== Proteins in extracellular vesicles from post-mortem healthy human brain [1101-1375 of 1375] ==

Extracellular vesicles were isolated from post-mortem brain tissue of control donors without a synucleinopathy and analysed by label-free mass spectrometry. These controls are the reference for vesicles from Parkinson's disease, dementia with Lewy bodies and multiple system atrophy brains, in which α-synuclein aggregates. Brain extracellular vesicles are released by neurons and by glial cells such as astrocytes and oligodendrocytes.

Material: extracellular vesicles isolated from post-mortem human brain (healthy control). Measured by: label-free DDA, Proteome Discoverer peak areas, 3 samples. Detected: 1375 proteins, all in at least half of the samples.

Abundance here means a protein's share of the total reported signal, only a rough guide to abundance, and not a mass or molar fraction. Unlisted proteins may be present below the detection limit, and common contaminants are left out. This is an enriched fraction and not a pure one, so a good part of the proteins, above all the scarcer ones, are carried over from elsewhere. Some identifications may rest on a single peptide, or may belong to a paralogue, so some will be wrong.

TJP1: 41 ppm, seen in 2 of 3; RGS12: 41 ppm; ALDH5A1: 41 ppm; PAFAH1B2: 41 ppm; BAG5: 41 ppm, seen in 2 of 3; RHOG: 41 ppm, seen in 2 of 3; VPS26A: 41 ppm, seen in 2 of 3; SERPINB6: 41 ppm; CLIP2: 41 ppm, seen in 2 of 3; GNL1: 41 ppm; POR: 41 ppm; CDK5: 41 ppm; TTC7B: 41 ppm; RAP1GAP2: 41 ppm, seen in 2 of 3; ADCY9: 40 ppm, seen in 2 of 3; ADCY1: 40 ppm, seen in 2 of 3; PSMD12: 40 ppm, seen in 2 of 3.
MARK3: 40 ppm, seen in 2 of 3; AIFM3: 40 ppm; SYT12: 40 ppm; STXBP3: 40 ppm; ABI1: 40 ppm, seen in 2 of 3; MADD: 40 ppm, seen in 2 of 3; ARVCF: 40 ppm, seen in 2 of 3; RPS10: 39 ppm, seen in 2 of 3; PALS2: 39 ppm, seen in 2 of 3; LNPEP: 39 ppm, seen in 2 of 3; HSD17B4: 39 ppm, seen in 2 of 3; PIP4K2A: 39 ppm, seen in 2 of 3; LAMP5: 39 ppm; DDX3X: 38 ppm; SLC7A11: 38 ppm, seen in 2 of 3; HCN2: 38 ppm, seen in 2 of 3; SEC23A: 38 ppm, seen in 2 of 3.
IGLON5: 37 ppm; PCYOX1L: 37 ppm, seen in 2 of 3; SKP1: 37 ppm, seen in 2 of 3; PREX1: 37 ppm, seen in 2 of 3; SCYL2: 37 ppm, seen in 2 of 3; COASY: 37 ppm, seen in 2 of 3; GLO1: 37 ppm, seen in 2 of 3; RPS4X: 37 ppm, seen in 2 of 3; STX4: 37 ppm; TPBG: 37 ppm, seen in 2 of 3; CNR1: 36 ppm, seen in 2 of 3; MAP2: 36 ppm; PRPSAP1: 36 ppm, seen in 2 of 3; PEPD: 36 ppm, seen in 2 of 3; THOP1: 36 ppm; AASDHPPT: 36 ppm, seen in 2 of 3; NCOA7: 36 ppm, seen in 2 of 3.
DERA: 36 ppm, seen in 2 of 3; SMS: 35 ppm, seen in 2 of 3; PSMB2: 35 ppm; CHMP5: 35 ppm; C11orf68: 35 ppm, seen in 2 of 3; CSE1L: 35 ppm; NEFM: 35 ppm; CHMP1A: 35 ppm, seen in 2 of 3; BCAN: 35 ppm; SNTB1: 35 ppm, seen in 2 of 3; GANAB: 35 ppm; EPHX2: 34 ppm, seen in 2 of 3; PPM1B: 34 ppm, seen in 2 of 3; SERPINE2: 34 ppm; MAPRE1: 34 ppm, seen in 2 of 3; PSMB5: 34 ppm, seen in 2 of 3; ARHGEF7: 34 ppm, seen in 2 of 3.
EIF3B: 34 ppm, seen in 2 of 3; GSPT1: 34 ppm, seen in 2 of 3; GPD1: 34 ppm; LAP3: 34 ppm, seen in 2 of 3; SDHA: 33 ppm; DCUN1D1: 33 ppm; MYLK: 33 ppm; COPS4: 33 ppm; PRKAG1: 33 ppm; ACAT1: 33 ppm, seen in 2 of 3; ACO1: 32 ppm; ADSS2: 32 ppm, seen in 2 of 3; DCTN5: 32 ppm; SSB: 32 ppm, seen in 2 of 3; GRM7: 32 ppm; C4A: 32 ppm; PSMC3: 32 ppm, seen in 2 of 3.
ROGDI: 32 ppm, seen in 2 of 3; WDR47: 32 ppm, seen in 2 of 3; EIF2S3: 32 ppm; OGA: 31 ppm; GIT1: 31 ppm; ABHD10: 31 ppm; PPM1F: 31 ppm; MAT2B: 31 ppm, seen in 2 of 3; PSMD6: 31 ppm, seen in 2 of 3; MEAK7: 31 ppm, seen in 2 of 3; CNN3: 31 ppm, seen in 2 of 3; CAST: 30 ppm, seen in 2 of 3; KLC1: 30 ppm; SLC4A10: 30 ppm, seen in 2 of 3; EXOC2: 30 ppm, seen in 2 of 3; PTGR2: 30 ppm, seen in 2 of 3; STXBP5L: 30 ppm, seen in 2 of 3.
CLASP2: 29 ppm, seen in 2 of 3; RAP1GAP: 29 ppm, seen in 2 of 3; EPHB3: 29 ppm, seen in 2 of 3; AP1M1: 29 ppm, seen in 2 of 3; ABCB11: 28 ppm, seen in 2 of 3; P4HB: 28 ppm; DDX6: 28 ppm, seen in 2 of 3; PCSK2: 28 ppm; PSME2: 28 ppm, seen in 2 of 3; SORT1: 28 ppm, seen in 2 of 3; AAK1: 28 ppm, seen in 2 of 3; MFSD4A: 28 ppm, seen in 2 of 3; DAAM1: 27 ppm; CPNE1: 27 ppm, seen in 2 of 3; COPS2: 27 ppm; FGF12: 27 ppm, seen in 2 of 3; CFB: 27 ppm, seen in 2 of 3.
FSD1: 27 ppm, seen in 2 of 3; ISYNA1: 26 ppm; ERLIN2: 26 ppm, seen in 2 of 3; DAAM2: 26 ppm; HSD17B12: 26 ppm, seen in 2 of 3; SLC12A2: 26 ppm; TNFAIP8L3: 26 ppm, seen in 2 of 3; HNRNPD: 26 ppm, seen in 2 of 3; LCMT1: 26 ppm; PHYHIP: 26 ppm, seen in 2 of 3; PEF1: 25 ppm, seen in 2 of 3; GUCY1B1: 25 ppm, seen in 2 of 3; HUWE1: 25 ppm; RAPGEF2: 25 ppm, seen in 2 of 3; NIBAN2: 25 ppm, seen in 2 of 3; RANBP6: 25 ppm; RASA1: 24 ppm, seen in 2 of 3.
IMPA2: 24 ppm; GSK3A: 24 ppm, seen in 2 of 3; COL6A3: 24 ppm; ACAA2: 24 ppm, seen in 2 of 3; RPS5: 24 ppm, seen in 2 of 3; USP9X: 23 ppm; PLCB3: 23 ppm; NAXE: 23 ppm, seen in 2 of 3; RETREG3: 23 ppm, seen in 2 of 3; TMEM94: 23 ppm, seen in 2 of 3; DNPH1: 23 ppm, seen in 2 of 3; CPPED1: 23 ppm, seen in 2 of 3; LRSAM1: 23 ppm, seen in 2 of 3; APPL1: 23 ppm, seen in 2 of 3; PRKAR1A: 22 ppm, seen in 2 of 3; ANKH: 22 ppm; XPO1: 22 ppm, seen in 2 of 3.
HIP1R: 22 ppm, seen in 2 of 3; SERPINB1: 22 ppm, seen in 2 of 3; MIIP: 22 ppm, seen in 2 of 3; RHOQ: 22 ppm, seen in 2 of 3; EIF4G3: 22 ppm, seen in 2 of 3; PFAS: 22 ppm; DNAJB2: 22 ppm, seen in 2 of 3; ALDH3A2: 22 ppm; CUL4B: 21 ppm, seen in 2 of 3; SLC38A3: 21 ppm, seen in 2 of 3; APEX1: 21 ppm, seen in 2 of 3; GOLGA1: 21 ppm, seen in 2 of 3; CHL1: 21 ppm, seen in 2 of 3; ARHGAP44: 21 ppm, seen in 2 of 3; IPO9: 21 ppm; PSMD14: 20 ppm; IQSEC1: 20 ppm.
RPN1: 20 ppm; ABCB1: 20 ppm; PSMD1: 20 ppm, seen in 2 of 3; RPS7: 20 ppm, seen in 2 of 3; TBCD: 19 ppm; GRIA1: 19 ppm, seen in 2 of 3; COPS7A: 19 ppm, seen in 2 of 3; OMG: 19 ppm, seen in 2 of 3; NT5C2: 19 ppm, seen in 2 of 3; GMPR2: 19 ppm; DPP7: 19 ppm, seen in 2 of 3; ALDH4A1: 19 ppm; DOCK4: 19 ppm; AGPAT1: 18 ppm, seen in 2 of 3; BROX: 18 ppm; STAT3: 18 ppm; GPHN: 18 ppm, seen in 2 of 3.
SNRPD1: 18 ppm, seen in 2 of 3; AGT: 18 ppm, seen in 2 of 3; PIR: 18 ppm, seen in 2 of 3; COPS7B: 18 ppm; UBA3: 18 ppm, seen in 2 of 3; EIF5: 18 ppm, seen in 2 of 3; TOMM70: 18 ppm, seen in 2 of 3; NLN: 18 ppm, seen in 2 of 3; NIT1: 18 ppm, seen in 2 of 3; PDE1B: 18 ppm, seen in 2 of 3; PSME1: 18 ppm; HNRNPDL: 17 ppm, seen in 2 of 3; PALS1: 17 ppm, seen in 2 of 3; OSGEP: 17 ppm; EIF3M: 17 ppm, seen in 2 of 3; CHMP2A: 16 ppm, seen in 2 of 3; VAC14: 16 ppm, seen in 2 of 3.
DBN1: 16 ppm, seen in 2 of 3; HEBP1: 16 ppm, seen in 2 of 3; APRT: 16 ppm, seen in 2 of 3; EPHB2: 16 ppm; TMEM14C: 15 ppm, seen in 2 of 3; DHX15: 15 ppm, seen in 2 of 3; DGKB: 15 ppm; SET: 15 ppm, seen in 2 of 3; CBS: 15 ppm, seen in 2 of 3; KPNA3: 14 ppm, seen in 2 of 3; XRCC6: 14 ppm, seen in 2 of 3; ITIH4: 14 ppm, seen in 2 of 3; TRAPPC4: 13 ppm, seen in 2 of 3; GGA1: 13 ppm, seen in 2 of 3; GRB2: 13 ppm, seen in 2 of 3; PPEF1: 13 ppm, seen in 2 of 3; PLCG1: 13 ppm, seen in 2 of 3.
VPS13A: 12 ppm, seen in 2 of 3; KIF2A: 12 ppm, seen in 2 of 3; H2AC20: 12 ppm, seen in 2 of 3; FMNL1: 12 ppm, seen in 2 of 3; RASAL1: 12 ppm, seen in 2 of 3; IPO7: 11 ppm, seen in 2 of 3; COPB2: 11 ppm; NF1: 11 ppm, seen in 2 of 3; KPNA4: 11 ppm; RPS15: 11 ppm, seen in 2 of 3; PTPN23: 11 ppm; JAK1: 10 ppm, seen in 2 of 3; P2RY1: 10 ppm, seen in 2 of 3; RP2: 10 ppm, seen in 2 of 3; EPHB1: 10 ppm, seen in 2 of 3; ERBIN: 9.6 ppm, seen in 2 of 3; PSMD5: 9.6 ppm, seen in 2 of 3.
UGGT1: 9.2 ppm, seen in 2 of 3; EFR3A: 9 ppm; COQ8B: 8.7 ppm, seen in 2 of 3; OTUD6B: 8.7 ppm, seen in 2 of 3; TMX3: 8.2 ppm, seen in 2 of 3; USP24: 8.2 ppm, seen in 2 of 3; STK32C: 8.2 ppm, seen in 2 of 3; MAP1S: 7.7 ppm, seen in 2 of 3; STK24: 7.6 ppm; GAN: 7.2 ppm; RMDN3: 6.9 ppm, seen in 2 of 3; GRK6: 6.9 ppm, seen in 2 of 3; GRK4: 6.9 ppm, seen in 2 of 3; LIMCH1: 6.8 ppm, seen in 2 of 3; PPP2R5E: 6.7 ppm, seen in 2 of 3; PCSK1: 6.7 ppm, seen in 2 of 3; TOM1L2: 6.7 ppm, seen in 2 of 3.
F8A1: 6.6 ppm, seen in 2 of 3; SLC16A2: 6.5 ppm, seen in 2 of 3; VPS52: 5.9 ppm, seen in 2 of 3; RYR2: 5.9 ppm, seen in 2 of 3; ATAT1: 5.9 ppm, seen in 2 of 3; ACAA1: 5.8 ppm, seen in 2 of 3; RSPRY1: 5.6 ppm, seen in 2 of 3; DAGLA: 5.6 ppm, seen in 2 of 3; GCLC: 5.4 ppm, seen in 2 of 3; MYH16: 5.2 ppm, seen in 2 of 3; DENND4B: 4.4 ppm, seen in 2 of 3; FAF2: 3.5 ppm, seen in 2 of 3; EIF4B: 3.5 ppm, seen in 2 of 3; ADAM23: 3.1 ppm, seen in 2 of 3; PKD1L3: 3 ppm, seen in 2 of 3; CAND2: 2.7 ppm, seen in 2 of 3; STX6: 2.5 ppm, seen in 2 of 3.
SENP8: 2.5 ppm, seen in 2 of 3; KPNA6: 2.4 ppm, seen in 2 of 3; UBR4: 2.2 ppm, seen in 2 of 3.